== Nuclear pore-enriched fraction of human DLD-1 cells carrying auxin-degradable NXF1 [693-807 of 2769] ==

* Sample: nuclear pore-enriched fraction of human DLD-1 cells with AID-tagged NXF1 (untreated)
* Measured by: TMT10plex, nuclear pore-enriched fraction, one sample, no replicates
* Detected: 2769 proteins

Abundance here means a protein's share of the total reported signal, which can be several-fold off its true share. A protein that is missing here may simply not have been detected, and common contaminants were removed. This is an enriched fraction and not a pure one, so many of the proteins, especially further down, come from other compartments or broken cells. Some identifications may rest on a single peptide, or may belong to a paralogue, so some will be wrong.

{"gene": "TRIP12", "protein id": "Q14669", "protein": "E3 ubiquitin-protein ligase TRIP12", "share (%)": 0.024, "usual location": "nucleus and nucleoplasm"}
{"gene": "CEP170", "protein id": "Q5SW79", "protein": "Centrosomal protein of 170 kDa", "share (%)": 0.024, "usual location": "cytoplasm and cytoskeleton"}
{"gene": "MTHFD2", "protein id": "P13995", "protein": "Bifunctional methylenetetrahydrofolate dehydrogenase/cyclohydrolase, mitochondrial", "share (%)": 0.024, "usual location": "mitochondrion"}
{"gene": "TENT4B", "protein id": "Q8NDF8", "protein": "Terminal nucleotidyltransferase 4B", "share (%)": 0.023, "usual location": "nucleus and nucleolus"}
{"gene": "ZC3H4", "protein id": "Q9UPT8", "protein": "Zinc finger CCCH domain-containing protein 4", "share (%)": 0.023, "usual location": "chromosome"}
{"gene": "VRK2", "protein id": "Q86Y07", "protein": "Serine/threonine-protein kinase VRK2", "share (%)": 0.023, "usual location": "cytoplasm and endoplasmic reticulum"}
{"gene": "ANK3", "protein id": "Q12955", "protein": "Ankyrin-3", "share (%)": 0.023, "usual location": "cytoplasm and cytoskeleton"}
{"gene": "GTF3C3", "protein id": "Q9Y5Q9", "protein": "General transcription factor 3C polypeptide 3", "share (%)": 0.023, "usual location": "nucleus"}
{"gene": "WAPL", "protein id": "Q7Z5K2", "protein": "Wings apart-like protein homolog", "share (%)": 0.023, "usual location": "nucleus and chromosome"}
{"gene": "FXR1", "protein id": "P51114", "protein": "RNA-binding protein FXR1", "share (%)": 0.023, "usual location": "cytoplasm and cytoplasmic ribonucleoprotein granule"}
{"gene": "HMGN2", "protein id": "P05204", "protein": "Non-histone chromosomal protein HMG-17", "share (%)": 0.023, "usual location": "nucleus and cytoplasm"}
{"gene": "RBM15B", "protein id": "Q8NDT2", "protein": "Putative RNA-binding protein 15B", "share (%)": 0.023, "usual location": "nucleus and nucleoplasm"}
{"gene": "GNL3", "protein id": "Q9BVP2", "protein": "Guanine nucleotide-binding protein-like 3", "share (%)": 0.023, "usual location": "nucleus and nucleolus"}
{"gene": "ZNF217", "protein id": "O75362", "protein": "Zinc finger protein 217", "share (%)": 0.023, "usual location": "nucleus"}
{"gene": "GLYR1", "protein id": "Q49A26", "protein": "Cytokine-like nuclear factor N-PAC", "share (%)": 0.023, "usual location": "nucleus and chromosome"}
{"gene": "PLK1", "protein id": "P53350", "protein": "Serine/threonine-protein kinase PLK1", "share (%)": 0.023, "usual location": "nucleus and chromosome"}
{"gene": "CHERP", "protein id": "Q8IWX8", "protein": "Calcium homeostasis endoplasmic reticulum protein", "share (%)": 0.023, "usual location": "cytoplasm and perinuclear region"}
{"gene": "HIP1R", "protein id": "O75146", "protein": "Huntingtin-interacting protein 1-related protein", "share (%)": 0.023, "usual location": "cytoplasm and perinuclear region"}
{"gene": "PHF2", "protein id": "O75151", "protein": "Lysine-specific demethylase PHF2", "share (%)": 0.023, "usual location": "nucleus and nucleolus"}
{"gene": "EPB41L1", "protein id": "Q9H4G0", "protein": "Band 4.1-like protein 1", "share (%)": 0.023, "usual location": "cytoplasm and cytoskeleton"}
{"gene": "DRG1", "protein id": "Q9Y295", "protein": "Developmentally-regulated GTP-binding protein 1", "share (%)": 0.023, "usual location": "nucleus and cytoplasm"}
{"gene": "ZHX2", "protein id": "Q9Y6X8", "protein": "Zinc fingers and homeoboxes protein 2", "share (%)": 0.022, "usual location": "nucleus"}
{"gene": "UTP20", "protein id": "O75691", "protein": "Small subunit processome component 20 homolog", "share (%)": 0.022, "usual location": "nucleus and nucleolus"}
{"gene": "UBN2", "protein id": "Q6ZU65", "protein": "Ubinuclein-2", "share (%)": 0.022, "usual location": ""}
{"gene": "DNAJC8", "protein id": "O75937", "protein": "DnaJ homolog subfamily C member 8", "share (%)": 0.022, "usual location": "nucleus"}
{"gene": "VPS72", "protein id": "Q15906", "protein": "Vacuolar protein sorting-associated protein 72 homolog", "share (%)": 0.022, "usual location": "nucleus"}
{"gene": "ARID1B", "protein id": "Q8NFD5", "protein": "AT-rich interactive domain-containing protein 1B", "share (%)": 0.022, "usual location": "nucleus"}
{"gene": "VAPA", "protein id": "Q9P0L0", "protein": "Vesicle-associated membrane protein-associated protein A", "share (%)": 0.022, "usual location": "endoplasmic reticulum and cell membrane"}
{"gene": "DNAJB1", "protein id": "P25685", "protein": "DnaJ homolog subfamily B member 1", "share (%)": 0.022, "usual location": "cytoplasm and nucleus"}
{"gene": "MAP4K4", "protein id": "O95819", "protein": "Mitogen-activated protein kinase kinase kinase kinase 4", "share (%)": 0.022, "usual location": "cytoplasm"}
{"gene": "SARG", "protein id": "Q9BW04", "protein": "Specifically androgen-regulated gene protein", "share (%)": 0.022, "usual location": "cytoplasm"}
{"gene": "PLS1", "protein id": "Q14651", "protein": "Plastin-1", "share (%)": 0.022, "usual location": "cytoplasm and cell projection"}
{"gene": "DDX27", "protein id": "ENSG00000124228", "protein": "Probable ATP-dependent RNA helicase DDX27", "share (%)": 0.022, "usual location": ""}
{"gene": "DDX42", "protein id": "Q86XP3", "protein": "ATP-dependent RNA helicase DDX42", "share (%)": 0.022, "usual location": "cytoplasm and nucleus"}
{"gene": "ASPH", "protein id": "Q12797", "protein": "Aspartyl/asparaginyl beta-hydroxylase", "share (%)": 0.022, "usual location": "endoplasmic reticulum and sarcoplasmic reticulum membrane"}
{"gene": "MYO6", "protein id": "Q9UM54", "protein": "Unconventional myosin-VI", "share (%)": 0.022, "usual location": "Golgi and nucleus"}
{"gene": "PCM1", "protein id": "Q15154", "protein": "Pericentriolar material 1 protein", "share (%)": 0.022, "usual location": "cytoplasm and cytoskeleton"}
{"gene": "TOX4", "protein id": "O94842", "protein": "TOX high mobility group box family member 4", "share (%)": 0.022, "usual location": "nucleus and chromosome"}
{"gene": "VASP", "protein id": "P50552", "protein": "Vasodilator-stimulated phosphoprotein", "share (%)": 0.022, "usual location": "cytoplasm and cytoskeleton"}
{"gene": "COIL", "protein id": "P38432", "protein": "Coilin", "share (%)": 0.022, "usual location": "nucleus and cajal body"}
{"gene": "DDX50", "protein id": "Q9BQ39", "protein": "ATP-dependent RNA helicase DDX50", "share (%)": 0.022, "usual location": "nucleus and nucleolus"}
{"gene": "KAT7", "protein id": "O95251", "protein": "Histone acetyltransferase KAT7", "share (%)": 0.022, "usual location": "nucleus and chromosome"}
{"gene": "SRSF7", "protein id": "Q16629", "protein": "Serine/arginine-rich splicing factor 7", "share (%)": 0.022, "usual location": "nucleus and cytoplasm"}
{"gene": "SKP1", "protein id": "P63208", "protein": "S-phase kinase-associated protein 1", "share (%)": 0.021, "usual location": ""}
{"gene": "PPIH", "protein id": "O43447", "protein": "Peptidyl-prolyl cis-trans isomerase H", "share (%)": 0.021, "usual location": "nucleus and cytoplasm"}
{"gene": "PAICS", "protein id": "P22234", "protein": "Bifunctional phosphoribosylaminoimidazole carboxylase/phosphoribosylaminoimidazole succinocarboxamide synthetase", "share (%)": 0.021, "usual location": ""}
{"gene": "UBP1", "protein id": "Q9NZI7", "protein": "Upstream-binding protein 1", "share (%)": 0.021, "usual location": "nucleus"}
{"gene": "PPIL2", "protein id": "Q13356", "protein": "RING-type E3 ubiquitin-protein ligase PPIL2", "share (%)": 0.021, "usual location": "nucleus"}
{"gene": "JMJD1C", "protein id": "Q15652", "protein": "Probable JmjC domain-containing histone demethylation protein 2C", "share (%)": 0.021, "usual location": "nucleus"}
{"gene": "BRPF1", "protein id": "P55201", "protein": "Peregrin", "share (%)": 0.021, "usual location": "nucleus and chromosome"}
{"gene": "LRRC59", "protein id": "Q96AG4", "protein": "Leucine-rich repeat-containing protein 59", "share (%)": 0.021, "usual location": "microsome membrane and endoplasmic reticulum"}
{"gene": "ARHGEF2", "protein id": "Q92974", "protein": "Rho guanine nucleotide exchange factor 2", "share (%)": 0.021, "usual location": "cytoplasm and cytoskeleton"}
{"gene": "EBNA1BP2", "protein id": "Q99848", "protein": "Probable rRNA-processing protein EBP2", "share (%)": 0.021, "usual location": "nucleus and nucleolus"}
{"gene": "DHX33", "protein id": "Q9H6R0", "protein": "ATP-dependent RNA helicase DHX33", "share (%)": 0.021, "usual location": "nucleus and nucleolus"}
{"gene": "AIFM1", "protein id": "O95831", "protein": "Apoptosis-inducing factor 1, mitochondrial", "share (%)": 0.021, "usual location": "mitochondrion and cytoplasm"}
{"gene": "FLII", "protein id": "Q13045", "protein": "Protein flightless-1 homolog", "share (%)": 0.021, "usual location": "nucleus and cytoplasm"}
{"gene": "CEP131", "protein id": "Q9UPN4", "protein": "Centrosomal protein of 131 kDa", "share (%)": 0.021, "usual location": "cytoplasm and cytoskeleton"}
{"gene": "DNAJA1", "protein id": "P31689", "protein": "DnaJ homolog subfamily A member 1", "share (%)": 0.021, "usual location": "membrane and cytoplasm"}
{"gene": "ZNF318", "protein id": "Q5VUA4", "protein": "Zinc finger protein 318", "share (%)": 0.021, "usual location": "nucleus"}
{"gene": "AQR", "protein id": "O60306", "protein": "RNA helicase aquarius", "share (%)": 0.021, "usual location": "nucleus and nucleoplasm"}
{"gene": "CBX2", "protein id": "Q14781", "protein": "Chromobox protein homolog 2", "share (%)": 0.021, "usual location": "nucleus and chromosome"}
{"gene": "MIOS", "protein id": "Q9NXC5", "protein": "GATOR2 complex protein MIOS", "share (%)": 0.021, "usual location": "lysosome"}
{"gene": "YARS2", "protein id": "Q9Y2Z4", "protein": "Tyrosine--tRNA ligase, mitochondrial", "share (%)": 0.021, "usual location": "mitochondrion"}
{"gene": "CCN1", "protein id": "O00622", "protein": "CCN family member 1", "share (%)": 0.021, "usual location": "secreted"}
{"gene": "MATR3", "protein id": "P43243", "protein": "Matrin-3", "share (%)": 0.021, "usual location": "nucleus"}
{"gene": "RAN", "protein id": "P62826", "protein": "GTP-binding nuclear protein Ran", "share (%)": 0.021, "usual location": "nucleus and cytoplasm"}
{"gene": "PLOD1", "protein id": "Q02809", "protein": "Procollagen-lysine,2-oxoglutarate 5-dioxygenase 1", "share (%)": 0.02, "usual location": "rough endoplasmic reticulum membrane"}
{"gene": "SRRT", "protein id": "Q9BXP5", "protein": "Serrate RNA effector molecule homolog", "share (%)": 0.02, "usual location": "nucleus and nucleoplasm"}
{"gene": "BRCA1", "protein id": "P38398", "protein": "Breast cancer type 1 susceptibility protein", "share (%)": 0.02, "usual location": "nucleus and chromosome"}
{"gene": "BRD3", "protein id": "Q15059", "protein": "Bromodomain-containing protein 3", "share (%)": 0.02, "usual location": "nucleus and chromosome"}
{"gene": "ZC3HC1", "protein id": "Q86WB0", "protein": "Zinc finger C3HC-type protein 1", "share (%)": 0.02, "usual location": "nucleus"}
{"gene": "CDK12", "protein id": "Q9NYV4", "protein": "Cyclin-dependent kinase 12", "share (%)": 0.02, "usual location": "nucleus"}
{"gene": "MED4", "protein id": "Q9NPJ6", "protein": "Mediator of RNA polymerase II transcription subunit 4", "share (%)": 0.02, "usual location": "nucleus"}
{"gene": "PHIP", "protein id": "Q8WWQ0", "protein": "PH-interacting protein", "share (%)": 0.02, "usual location": "nucleus"}
{"gene": "PAF1", "protein id": "Q8N7H5", "protein": "RNA polymerase II-associated factor 1 homolog", "share (%)": 0.02, "usual location": "nucleus"}
{"gene": "EXOSC8", "protein id": "Q96B26", "protein": "Exosome complex component RRP43", "share (%)": 0.02, "usual location": "cytoplasm and nucleus"}
{"gene": "MAGI3", "protein id": "Q5TCQ9", "protein": "Membrane-associated guanylate kinase, WW and PDZ domain-containing protein 3", "share (%)": 0.02, "usual location": "cell membrane and cell junction"}
{"gene": "PPIL1", "protein id": "Q9Y3C6", "protein": "Peptidyl-prolyl cis-trans isomerase-like 1", "share (%)": 0.02, "usual location": "nucleus"}
{"gene": "SPTY2D1", "protein id": "Q68D10", "protein": "Protein SPT2 homolog", "share (%)": 0.02, "usual location": "nucleus and nucleolus"}
{"gene": "NCKAP1", "protein id": "Q9Y2A7", "protein": "Nck-associated protein 1", "share (%)": 0.02, "usual location": "cell membrane and cell projection"}
{"gene": "SRPK1", "protein id": "Q96SB4", "protein": "SRSF protein kinase 1", "share (%)": 0.02, "usual location": "cytoplasm and nucleus"}
{"gene": "ILKAP", "protein id": "Q9H0C8", "protein": "Integrin-linked kinase-associated serine/threonine phosphatase 2C", "share (%)": 0.02, "usual location": "cytoplasm"}
{"gene": "ZNF687", "protein id": "Q8N1G0", "protein": "Zinc finger protein 687", "share (%)": 0.02, "usual location": "cytoplasm and nucleus"}
{"gene": "TMOD3", "protein id": "Q9NYL9", "protein": "Tropomodulin-3", "share (%)": 0.02, "usual location": "cytoplasm and cytoskeleton"}
{"gene": "EDF1", "protein id": "O60869", "protein": "Endothelial differentiation-related factor 1", "share (%)": 0.02, "usual location": "cytoplasm and nucleus"}
{"gene": "PPP1R9A", "protein id": "Q9ULJ8", "protein": "Neurabin-1", "share (%)": 0.02, "usual location": "cytoplasm and cytoskeleton"}
{"gene": "MACROH2A1", "protein id": "O75367", "protein": "Core histone macro-H2A.1", "share (%)": 0.02, "usual location": "nucleus and chromosome"}
{"gene": "FAM120A", "protein id": "Q9NZB2", "protein": "Constitutive coactivator of PPAR-gamma-like protein 1", "share (%)": 0.02, "usual location": "cytoplasm and cell membrane"}
{"gene": "CAVIN1", "protein id": "Q6NZI2", "protein": "Caveolae-associated protein 1", "share (%)": 0.02, "usual location": "membrane and caveola"}
{"gene": "EHMT2", "protein id": "Q96KQ7", "protein": "Histone-lysine N-methyltransferase EHMT2", "share (%)": 0.02, "usual location": "nucleus and chromosome"}
{"gene": "ABI1", "protein id": "Q8IZP0", "protein": "Abl interactor 1", "share (%)": 0.02, "usual location": "cytoplasm and nucleus"}
{"gene": "RPL5", "protein id": "P46777", "protein": "Large ribosomal subunit protein uL18", "share (%)": 0.02, "usual location": "cytoplasm and nucleus"}
{"gene": "RPL6", "protein id": "Q02878", "protein": "Large ribosomal subunit protein eL6", "share (%)": 0.02, "usual location": "cytoplasm and cytosol"}
{"gene": "SLC12A2", "protein id": "P55011", "protein": "Solute carrier family 12 member 2", "share (%)": 0.02, "usual location": "basolateral cell membrane"}
{"gene": "XPC", "protein id": "Q01831", "protein": "DNA repair protein complementing XP-C cells", "share (%)": 0.02, "usual location": "nucleus and chromosome"}
{"gene": "PRKAR2A", "protein id": "P13861", "protein": "cAMP-dependent protein kinase type II-alpha regulatory subunit", "share (%)": 0.02, "usual location": "cytoplasm and cell membrane"}
{"gene": "SCRIB", "protein id": "Q14160", "protein": "Protein scribble homolog", "share (%)": 0.02, "usual location": "cell membrane and cell junction"}
{"gene": "ITGB4", "protein id": "P16144", "protein": "Integrin beta-4", "share (%)": 0.02, "usual location": "cell membrane and cell junction"}
{"gene": "ANAPC7", "protein id": "Q9UJX3", "protein": "Anaphase-promoting complex subunit 7", "share (%)": 0.02, "usual location": "cytoplasm and cytoskeleton"}
{"gene": "ACAT1", "protein id": "P24752", "protein": "Acetyl-CoA acetyltransferase, mitochondrial", "share (%)": 0.02, "usual location": "mitochondrion"}
{"gene": "TXLNG", "protein id": "Q9NUQ3", "protein": "Gamma-taxilin", "share (%)": 0.02, "usual location": "nucleus and cytoplasm"}
{"gene": "CAPZA2", "protein id": "P47755", "protein": "F-actin-capping protein subunit alpha-2", "share (%)": 0.02, "usual location": ""}
{"gene": "RPS9", "protein id": "P46781", "protein": "Small ribosomal subunit protein uS4", "share (%)": 0.02, "usual location": "cytoplasm and nucleus"}
{"gene": "CDK5RAP2", "protein id": "Q96SN8", "protein": "CDK5 regulatory subunit-associated protein 2", "share (%)": 0.02, "usual location": "cytoplasm and cytoskeleton"}
{"gene": "WAC", "protein id": "Q9BTA9", "protein": "WW domain-containing adapter protein with coiled-coil", "share (%)": 0.02, "usual location": "nucleus"}
{"gene": "KIN", "protein id": "O60870", "protein": "DNA/RNA-binding protein KIN17", "share (%)": 0.019, "usual location": "nucleus and cytoplasm"}
{"gene": "UGP2", "protein id": "Q16851", "protein": "UTP--glucose-1-phosphate uridylyltransferase", "share (%)": 0.019, "usual location": "cytoplasm"}
{"gene": "LIN54", "protein id": "Q6MZP7", "protein": "Protein lin-54 homolog", "share (%)": 0.019, "usual location": "nucleus"}
{"gene": "ZDHHC5", "protein id": "Q9C0B5", "protein": "Palmitoyltransferase ZDHHC5", "share (%)": 0.019, "usual location": "cell membrane and synapse"}
{"gene": "POLR1E", "protein id": "Q9GZS1", "protein": "DNA-directed RNA polymerase I subunit RPA49", "share (%)": 0.019, "usual location": "nucleus and nucleolus"}
{"gene": "URB1", "protein id": "O60287", "protein": "Nucleolar pre-ribosomal-associated protein 1", "share (%)": 0.019, "usual location": "nucleus and nucleolus"}
{"gene": "EPC2", "protein id": "Q52LR7", "protein": "Enhancer of polycomb homolog 2", "share (%)": 0.019, "usual location": "nucleus"}
{"gene": "SUMO1", "protein id": "P63165", "protein": "Small ubiquitin-related modifier 1", "share (%)": 0.019, "usual location": "nucleus and cytoplasm"}
{"gene": "MOGS", "protein id": "Q13724", "protein": "Mannosyl-oligosaccharide glucosidase", "share (%)": 0.019, "usual location": "endoplasmic reticulum"}
{"gene": "CDC73", "protein id": "Q6P1J9", "protein": "Parafibromin", "share (%)": 0.019, "usual location": "nucleus"}